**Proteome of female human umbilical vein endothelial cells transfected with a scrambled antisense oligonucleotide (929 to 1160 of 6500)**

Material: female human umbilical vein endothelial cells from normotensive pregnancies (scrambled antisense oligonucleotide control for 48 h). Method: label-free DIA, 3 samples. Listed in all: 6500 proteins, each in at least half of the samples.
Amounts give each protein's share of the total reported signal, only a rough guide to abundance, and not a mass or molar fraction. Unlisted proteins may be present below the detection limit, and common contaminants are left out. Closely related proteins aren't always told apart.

| gene | protein name | share (%) |
| --- | --- | --- |
| SEC23IP | SEC23-interacting protein | 0.017 |
| COPZ1 | Coatomer subunit zeta-1 | 0.017 |
| OSTF1 | Osteoclast-stimulating factor 1 | 0.017 |
| ADRM1 | Proteasomal ubiquitin receptor ADRM1 | 0.017 |
| ALDH18A1 | Delta-1-pyrroline-5-carboxylate synthase | 0.017 |
| PSMA3 | Proteasome subunit alpha type-3 | 0.017 |
| DDX47 | Probable ATP-dependent RNA helicase DDX47 | 0.017 |
| DDT | D-dopachrome decarboxylase | 0.017 |
| HK1 | Hexokinase-1 | 0.017 |
| NSFL1C | NSFL1 cofactor p47 | 0.017 |
| ANXA11 | Annexin A11 | 0.017 |
| DKC1 | H/ACA ribonucleoprotein complex subunit DKC1 | 0.017 |
| PSMC4 | 26S proteasome regulatory subunit 6B | 0.017 |
| FAM3C | Protein FAM3C | 0.017 |
| STAB1 | Stabilin-1 | 0.017 |
| CNRIP1 | CB1 cannabinoid receptor-interacting protein 1 | 0.017 |
| CLINT1 | Clathrin interactor 1 | 0.017 |
| KPNA4 | Importin subunit alpha-3 | 0.017 |
| RAB2A | Ras-related protein Rab-2A | 0.017 |
| PSMA4 | Proteasome subunit alpha type-4 | 0.017 |
| FARSA | Phenylalanine--tRNA ligase alpha subunit | 0.017 |
| ARHGAP1 | Rho GTPase-activating protein 1 | 0.017 |
| SEC61A1 | Protein transport protein Sec61 subunit alpha isoform 1 | 0.017 |
| VPS26A | Vacuolar protein sorting-associated protein 26A | 0.017 |
| CCS | Copper chaperone for superoxide dismutase | 0.017 |
| IPO8 | Importin-8 | 0.017 |
| ERP44 | Endoplasmic reticulum resident protein 44 | 0.017 |
| RHOG | Rho-related GTP-binding protein RhoG | 0.017 |
| NUCKS1 | Nuclear ubiquitous casein and cyclin-dependent kinase substrate 1 | 0.017 |
| CPNE3 | Copine-3 | 0.017 |
| CORO1B | Coronin-1B | 0.017 |
| HDGFL2 | Hepatoma-derived growth factor-related protein 2 | 0.017 |
| PRPS2 | Ribose-phosphate pyrophosphokinase 2 | 0.017 |
| TM9SF3 | Transmembrane 9 superfamily member 3 | 0.017 |
| PFDN6 | Prefoldin subunit 6 | 0.017 |
| XPO5 | Exportin-5 | 0.017 |
| TM9SF2 | Transmembrane 9 superfamily member 2 | 0.017 |
| SRSF4 | Serine/arginine-rich splicing factor 4 | 0.017 |
| MT-ATP6 | ATP synthase F(0) complex subunit a | 0.017 |
| DNAJC21 | DnaJ homolog subfamily C member 21 | 0.016 |
| ITGB5 | Integrin beta-5 | 0.016 |
| NSUN2 | RNA cytosine C(5)-methyltransferase NSUN2 | 0.016 |
| SEC31A | Protein transport protein Sec31A | 0.016 |
| UFD1 | Ubiquitin recognition factor in ER-associated degradation protein 1 | 0.016 |
| GPS1 | COP9 signalosome complex subunit 1 | 0.016 |
| VPS51 | Vacuolar protein sorting-associated protein 51 homolog | 0.016 |
| PPP1CA | Serine/threonine-protein phosphatase PP1-alpha catalytic subunit | 0.016 |
| ECE1 | Endothelin-converting enzyme 1 | 0.016 |
| DNM1L | Dynamin-1-like protein | 0.016 |
| PHGDH | D-3-phosphoglycerate dehydrogenase | 0.016 |
| GRHPR | Glyoxylate reductase/hydroxypyruvate reductase | 0.016 |
| PFDN2 | Prefoldin subunit 2 | 0.016 |
| CYB5B | Cytochrome b5 type B | 0.016 |
| MYH10 | Myosin-10 | 0.016 |
| CSNK2A1 | Casein kinase II subunit alpha | 0.016 |
| CYFIP1 | Cytoplasmic FMR1-interacting protein 1 | 0.016 |
| TMX1 | Thioredoxin-related transmembrane protein 1 | 0.016 |
| ABHD10 | Palmitoyl-protein thioesterase ABHD10, mitochondrial | 0.016 |
| NAP1L4 | Nucleosome assembly protein 1-like 4 | 0.016 |
| PDLIM7 | PDZ and LIM domain protein 7 | 0.016 |
| NDUFAB1 | Acyl carrier protein, mitochondrial | 0.016 |
| COL18A1 | Collagen alpha-1(XVIII) chain | 0.016 |
| PDHB | Pyruvate dehydrogenase E1 component subunit beta, mitochondrial | 0.016 |
| U2AF1 | Splicing factor U2AF 35 kDa subunit | 0.016 |
| NUP93 | Nuclear pore complex protein Nup93 | 0.016 |
| MYCBP | c-Myc-binding protein | 0.016 |
| UBAP2L | Ubiquitin-associated protein 2-like | 0.016 |
| NAXE | NAD(P)H-hydrate epimerase | 0.016 |
| GLG1 | Golgi apparatus protein 1 | 0.016 |
| LBR | Delta(14)-sterol reductase LBR | 0.016 |
| CSK | Tyrosine-protein kinase CSK | 0.016 |
| SEPTIN11 | Septin-11 | 0.016 |
| CLPTM1 | Putative lipid scramblase CLPTM1 | 0.016 |
| PPP3CA | Protein phosphatase 3 catalytic subunit alpha | 0.016 |
| CTSC | Dipeptidyl peptidase 1 | 0.016 |
| ADSL | Adenylosuccinate lyase | 0.016 |
| EFHD2 | EF-hand domain-containing protein D2 | 0.016 |
| H3-3A | Histone H3.3 | 0.016 |
| HPCAL1 | Hippocalcin-like protein 1 | 0.016 |
| CTSL | Procathepsin L | 0.016 |
| HMOX2 | Heme oxygenase 2 | 0.016 |
| PPAT | Amidophosphoribosyltransferase | 0.016 |
| GET3 | ATPase GET3 | 0.016 |
| HYPK | Huntingtin-interacting protein K | 0.016 |
| NOP56 | Nucleolar protein 56 | 0.016 |
| PDCD6 | Programmed cell death protein 6 | 0.016 |
| SNU13 | NHP2-like protein 1 | 0.016 |
| PITPNA | Phosphatidylinositol transfer protein alpha isoform | 0.016 |
| COX5A | Cytochrome c oxidase subunit 5A, mitochondrial | 0.016 |
| PITRM1 | Presequence protease, mitochondrial | 0.016 |
| DRG1 | Developmentally-regulated GTP-binding protein 1 | 0.016 |
| SNTB2 | Beta-2-syntrophin | 0.016 |
| PIN1 | Peptidyl-prolyl cis-trans isomerase NIMA-interacting 1 | 0.016 |
| SF3B1 | Splicing factor 3B subunit 1 | 0.016 |
| SEC24D | Protein transport protein Sec24D | 0.016 |
| ATL3 | Atlastin-3 | 0.016 |
| EIF4G2 | Eukaryotic translation initiation factor 4 gamma 2 | 0.016 |
| TNKS1BP1 | 182 kDa tankyrase-1-binding protein | 0.016 |
| SRP72 | Signal recognition particle subunit SRP72 | 0.016 |
| WDR77 | Methylosome protein WDR77 | 0.015 |
| RIC8A | Chaperone Ric-8A | 0.015 |
| UQCRC1 | Cytochrome b-c1 complex subunit 1, mitochondrial | 0.015 |
| PRPF31 | U4/U6 small nuclear ribonucleoprotein Prp31 | 0.015 |
| PXN | Paxillin | 0.015 |
| SERPINB1 | Leukocyte elastase inhibitor | 0.015 |
| SNRNP200 | U5 small nuclear ribonucleoprotein 200 kDa helicase | 0.015 |
| YWHAH | 14-3-3 protein eta | 0.015 |
| H6PD | GDH/6PGL endoplasmic bifunctional protein | 0.015 |
| BLMH | Bleomycin hydrolase | 0.015 |
| EHD1 | EH domain-containing protein 1 | 0.015 |
| MAP1LC3B2/MAP1LC3B | Microtubule-associated protein 1 light chain 3 beta 2 | 0.015 |
| EEF1E1 | Eukaryotic translation elongation factor 1 epsilon-1 | 0.015 |
| MRTO4 | mRNA turnover protein 4 homolog | 0.015 |
| FKBP5 | Peptidyl-prolyl cis-trans isomerase FKBP5 | 0.015 |
| DDX39A | ATP-dependent RNA helicase DDX39A | 0.015 |
| ERMP1 | Endoplasmic reticulum metallopeptidase 1 | 0.015 |
| ANP32E | Acidic leucine-rich nuclear phosphoprotein 32 family member E | 0.015 |
| MRPL10 | Large ribosomal subunit protein uL10m | 0.015 |
| CLTA | Clathrin light chain A | 0.015 |
| TMEM109 | Voltage-gated monoatomic cation channel TMEM109 | 0.015 |
| ADH5 | Alcohol dehydrogenase class-3 | 0.015 |
| SEC24C | Protein transport protein Sec24C | 0.015 |
| PSAT1 | Phosphoserine aminotransferase | 0.015 |
| PSMB5 | Proteasome subunit beta type-5 | 0.015 |
| POLD1 | DNA polymerase delta catalytic subunit | 0.015 |
| UGDH | UDP-glucose 6-dehydrogenase | 0.015 |
| SNRPD1 | Small nuclear ribonucleoprotein Sm D1 | 0.015 |
| MIF | Macrophage migration inhibitory factor | 0.015 |
| AIMP1 | Aminoacyl tRNA synthase complex-interacting multifunctional protein 1 | 0.015 |
| ARAF | Serine/threonine-protein kinase A-Raf | 0.015 |
| ITGA6 | Integrin alpha-6 | 0.015 |
| PGM3 | Phosphoacetylglucosamine mutase | 0.015 |
| IPO9 | Importin-9 | 0.015 |
| ILK | Scaffold protein ILK | 0.015 |
| DDX6 | Probable ATP-dependent RNA helicase DDX6 | 0.015 |
| PARP1 | Poly [ADP-ribose] polymerase 1 | 0.015 |
| PPP2R2A | Serine/threonine-protein phosphatase 2A 55 kDa regulatory subunit B alpha isoform | 0.015 |
| RRBP1 | Ribosome-binding protein 1 | 0.015 |
| UBA2 | SUMO-activating enzyme subunit 2 | 0.015 |
| BID | BH3-interacting domain death agonist | 0.015 |
| PSMB7 | Proteasome subunit beta type-7 | 0.015 |
| RAP1GDS1 | Rap1 GTPase-GDP dissociation stimulator 1 | 0.015 |
| VPS4B | Vacuolar protein sorting-associated protein 4B | 0.015 |
| CD81 | CD81 antigen | 0.015 |
| GSTM3 | Glutathione S-transferase Mu 3 | 0.015 |
| LONP1 | Lon protease homolog, mitochondrial | 0.015 |
| RASIP1 | Ras-interacting protein 1 | 0.015 |
| DDX19A | ATP-dependent RNA helicase DDX19A | 0.015 |
| PTGR1 | Prostaglandin reductase 1 | 0.015 |
| EIF2S2 | Eukaryotic translation initiation factor 2 subunit 2 | 0.015 |
| NCKAP1 | Nck-associated protein 1 | 0.015 |
| MCM7 | DNA replication licensing factor MCM7 | 0.015 |
| SLIRP | SRA stem-loop-interacting RNA-binding protein, mitochondrial | 0.015 |
| VASP | Vasodilator-stimulated phosphoprotein | 0.015 |
| EPHA2 | Ephrin type-A receptor 2 | 0.015 |
| CPSF1 | Cleavage and polyadenylation specificity factor subunit 1 | 0.015 |
| IDH3G | Isocitrate dehydrogenase [NAD] subunit gamma, mitochondrial | 0.015 |
| UBE2K | Ubiquitin-conjugating enzyme E2 K | 0.015 |
| TOE1 | Target of EGR1 protein 1 | 0.015 |
| MAP2K1 | Dual specificity mitogen-activated protein kinase kinase 1 | 0.015 |
| FKBP3 | Peptidyl-prolyl cis-trans isomerase FKBP3 | 0.015 |
| TBCA | Tubulin-specific chaperone A | 0.015 |
| SRSF1 | Serine/arginine-rich splicing factor 1 | 0.015 |
| USP39 | Ubiquitin carboxyl-terminal hydrolase 39 | 0.015 |
| RSU1 | Ras suppressor protein 1 | 0.015 |
| RNF149 | E3 ubiquitin-protein ligase RNF149 | 0.015 |
| ZC3HAV1 | Zinc finger CCCH-type antiviral protein 1 | 0.015 |
| DPM1 | Dolichol-phosphate mannosyltransferase subunit 1 | 0.015 |
| RNPEP | Aminopeptidase B | 0.015 |
| GYS1 | Glycogen [starch] synthase, muscle | 0.015 |
| DNAJB11 | DnaJ homolog subfamily B member 11 | 0.015 |
| VDAC1 | Non-selective voltage-gated ion channel VDAC1 | 0.015 |
| SCRN1 | Secernin-1 | 0.014 |
| PTPN23 | Tyrosine-protein phosphatase non-receptor type 23 | 0.014 |
| VWA8 | von Willebrand factor A domain-containing protein 8 | 0.014 |
| ERO1A | ERO1-like protein alpha | 0.014 |
| PLOD3 | Multifunctional procollagen lysine hydroxylase and glycosyltransferase LH3 | 0.014 |
| CTTN | Src substrate cortactin | 0.014 |
| UBE2O | (E3-independent) E2 ubiquitin-conjugating enzyme | 0.014 |
| MAP2K2 | Dual specificity mitogen-activated protein kinase kinase 2 | 0.014 |
| MRPL11 | Large ribosomal subunit protein uL11m | 0.014 |
| PRPF8 | Pre-mRNA-processing-splicing factor 8 | 0.014 |
| COPS3 | COP9 signalosome complex subunit 3 | 0.014 |
| GOT1 | Aspartate aminotransferase, cytoplasmic | 0.014 |
| NCEH1 | Neutral cholesterol ester hydrolase 1 | 0.014 |
| SPTBN1 | Spectrin beta chain, non-erythrocytic 1 | 0.014 |
| INTS6 | Integrator complex subunit 6 | 0.014 |
| CAVIN3 | Caveolae-associated protein 3 | 0.014 |
| UBR4 | E3 ubiquitin-protein ligase UBR4 | 0.014 |
| TRIM21 | E3 ubiquitin-protein ligase TRIM21 | 0.014 |
| FHL2 | Four and a half LIM domains protein 2 | 0.014 |
| ACOX1 | Peroxisomal acyl-coenzyme A oxidase 1 | 0.014 |
| COLGALT1 | Procollagen galactosyltransferase 1 | 0.014 |
| G3BP2 | Ras GTPase-activating protein-binding protein 2 | 0.014 |
| GBP1 | Guanylate-binding protein 1 | 0.014 |
| ATP5MG | ATP synthase F(0) complex subunit g, mitochondrial | 0.014 |
| SRSF9 | Serine/arginine-rich splicing factor 9 | 0.014 |
| ACSL4 | Long-chain-fatty-acid--CoA ligase 4 | 0.014 |
| UQCRC2 | Cytochrome b-c1 complex subunit 2, mitochondrial | 0.014 |
| PSMD4 | 26S proteasome non-ATPase regulatory subunit 4 | 0.014 |
| MRPL58 | Large ribosomal subunit protein mL62 | 0.014 |
| PPP1CB | Serine/threonine-protein phosphatase PP1-beta catalytic subunit | 0.014 |
| TIGAR | Fructose-2,6-bisphosphatase TIGAR | 0.014 |
| BCAR1 | Breast cancer anti-estrogen resistance protein 1 | 0.014 |
| EIF2D | Eukaryotic translation initiation factor 2D | 0.014 |
| EIF4B | Eukaryotic translation initiation factor 4B | 0.014 |
| CD44 | CD44 antigen | 0.014 |
| ACACA | Acetyl-CoA carboxylase 1 | 0.014 |
| FXR1 | RNA-binding protein FXR1 | 0.014 |
| NMT1 | Glycylpeptide N-tetradecanoyltransferase 1 | 0.014 |
| LMAN1 | Protein ERGIC-53 | 0.014 |
| PTRH2 | Peptidyl-tRNA hydrolase 2, mitochondrial | 0.014 |
| RAC3 | Ras-related C3 botulinum toxin substrate 3 | 0.014 |
| PAPSS1 | Bifunctional 3'-phosphoadenosine 5'-phosphosulfate synthase 1 | 0.014 |
| ACP2 | Lysosomal acid phosphatase | 0.014 |
| FLII | Protein flightless-1 homolog | 0.014 |
| PNPT1 | Polyribonucleotide nucleotidyltransferase 1, mitochondrial | 0.014 |
| TRMT112 | Multifunctional methyltransferase subunit TRM112-like protein | 0.014 |
| CDH5 | Cadherin-5 | 0.014 |
| ATP6V1E1 | V-type proton ATPase subunit E 1 | 0.014 |
| STAT5B | Signal transducer and activator of transcription 5B | 0.014 |
| LRRC40 | Leucine-rich repeat-containing protein 40 | 0.014 |
| AHNAK2 | Protein AHNAK2 | 0.014 |
| GFPT1 | Glutamine--fructose-6-phosphate aminotransferase [isomerizing] 1 | 0.014 |
| RO60 | RNA-binding protein RO60 | 0.014 |
| SF3A1 | Splicing factor 3A subunit 1 | 0.014 |
| HOOK3 | Protein Hook homolog 3 | 0.014 |
| ATP1B3 | Sodium/potassium-transporting ATPase subunit beta-3 | 0.014 |
| MGST1 | Microsomal glutathione S-transferase 1 | 0.014 |
| SNRNP70 | U1 small nuclear ribonucleoprotein 70 kDa | 0.014 |
| NSDHL | Sterol-4-alpha-carboxylate 3-dehydrogenase, decarboxylating | 0.014 |
| CHP1 | Calcineurin B homologous protein 1 | 0.014 |